== TGGT1_238250, ribosomal protein RPL36 in Toxoplasma gondii ==

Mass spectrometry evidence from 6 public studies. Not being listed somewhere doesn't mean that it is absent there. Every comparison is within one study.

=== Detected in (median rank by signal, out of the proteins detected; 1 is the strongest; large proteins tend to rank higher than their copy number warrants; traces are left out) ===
tachyzoites [#310 of 4400 (3 studies, 180 to 1100)]
cultured cells [#370 of 2600 (1 study)]

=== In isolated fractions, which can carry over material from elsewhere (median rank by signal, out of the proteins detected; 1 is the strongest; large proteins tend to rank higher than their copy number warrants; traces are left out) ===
tachyzoites, cytoskeleton [#130 of 980 (1 study)]

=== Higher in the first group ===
Toxoplasma gondii infection vs uninfected [cultured human cells]: quantified only in infected (n=6)

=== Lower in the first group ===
iron depletion (deferoxamine) vs control [Toxoplasma gondii GT1 tachyzoites purified from infected human foreskin fibroblast cultures]: 1.7× (n=3)